== ECM29 – Proteasome component ECM29, Saccharomyces cerevisiae [P38737] ==

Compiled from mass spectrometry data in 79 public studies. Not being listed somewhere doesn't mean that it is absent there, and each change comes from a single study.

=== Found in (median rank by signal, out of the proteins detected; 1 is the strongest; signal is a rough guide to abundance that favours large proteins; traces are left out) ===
• meiotic cells — rank 800 of 2600 (1 study)
• cultured cells — rank 970 of 3300 (68 studies, middle half 690 to 1500)
• colonies — rank 1100 of 2500 (1 study)

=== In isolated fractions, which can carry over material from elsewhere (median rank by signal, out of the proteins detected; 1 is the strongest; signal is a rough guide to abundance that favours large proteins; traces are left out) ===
• cultured cells, ribosomes — rank 160 of 1900 (1 study)
• cultured cells, carbonate-washed membranes — rank 350 of 2900 (1 study)
• cultured cells, crude membranes — rank 410 of 3500 (1 study)
• cultured cells, chromatin — rank 580 of 4300 (2 studies, 550 to 610)
• cultured cells, ER membranes, Rtn1 immunoisolation — rank 460 of 2300 (1 study)
• cultured cells, ER membranes, Elo3 immunoisolation — rank 500 of 2100 (1 study)
• cultured cells, insoluble fraction — rank 640 of 3300 (1 study)
• cultured cells, vacuoles — rank 540 of 2000 (1 study)
• cultured cells, nucleus — rank 730 of 3400 (1 study)

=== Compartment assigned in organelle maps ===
• nucleus — yeast cells

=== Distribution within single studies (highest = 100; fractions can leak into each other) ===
• fractions of cultured cells: cytosol 100, 1,000 g pellet 34, 3,000 g pellet 27, 6,000 g pellet 21, down to 78,000 g pellet 5

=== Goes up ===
• 37 °C for 30 min then recovery at 25 °C vs 25 °C [soluble fraction of Saccharomyces cerevisiae cultures]: 2.1× (n=3)
• 42 °C for 30 min then recovery at 25 °C vs 25 °C [soluble fraction of Saccharomyces cerevisiae cultures]: 2.1× (n=3)
• H2O2 (0.4 mM, 1 h) vs unstressed, eIF4G2-only strain [Saccharomyces cerevisiae homogenic eIF4G2-only strain cells grown in SCD medium]: 1.9× (n=3)
• 8 mM DTT (2 h) vs untreated [whole-cell homogenate of Saccharomyces cerevisiae (strain SSY122) cells grown in SCD medium]: 1.6× (n=3)
• prior heat shock vs no heat shock, 1 h glucose starvation with antimycin A [haploid Saccharomyces cerevisiae cells grown in SCD medium]: 1.8× (n=4)
• prior heat shock vs no heat shock, 20 h glucose starvation with antimycin A [haploid Saccharomyces cerevisiae cells grown in SCD medium]: 1.8× (n=4)

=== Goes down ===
• rpn4 deletion vs wild type, both untreated [wild-type Saccharomyces cerevisiae cells grown in SCD medium]: 7.6× (n=4)
• 46 °C for 10 min vs 25 °C [soluble fraction of Saccharomyces cerevisiae cultures]: 5.2× (n=3)
• 46 °C for 30 min vs 25 °C [soluble fraction of Saccharomyces cerevisiae cultures]: 230× (n=3)

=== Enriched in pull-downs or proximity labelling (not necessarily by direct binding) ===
• GFP-Sgt1 pull-down vs GFP alone, at 30 °C [anti-GFP pull-downs from Saccharomyces cerevisiae cells expressing GFP or GFP-Sgt1]: 2.3× (n=4)
• GFP-Sgt1 pull-down vs GFP alone, after heat shock at 42 °C for 30 min [anti-GFP pull-downs from Saccharomyces cerevisiae cells expressing GFP or GFP-Sgt1]: 2.6× (n=4)
• Mcm4-GFP pull-down vs untagged control, both untreated [GFP-trap pull-downs from Saccharomyces cerevisiae W303 cells]: 7.4× (n=4)
• Mcm4-GFP pull-down vs untagged control, both with MMS [GFP-trap pull-downs from Saccharomyces cerevisiae W303 cells]: 3.9× (n=3)
• ALFA-tagged Lcb1 lacking transmembrane helix 1 pull-down vs untagged control pull-down [anti-ALFA pull-downs from Saccharomyces cerevisiae cells]: 3.3× (n=3)

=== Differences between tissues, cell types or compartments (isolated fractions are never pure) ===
• Elo3-isolated ER membranes vs whole cell lysate [Saccharomyces cerevisiae cells expressing Elo3 bait grown in SCD complete medium]: 2.5× higher (n=3)
• Rtn1-isolated ER membranes vs whole cell lysate [Saccharomyces cerevisiae cells expressing Rtn1 bait grown in SCD complete medium]: 2.5× higher (n=3)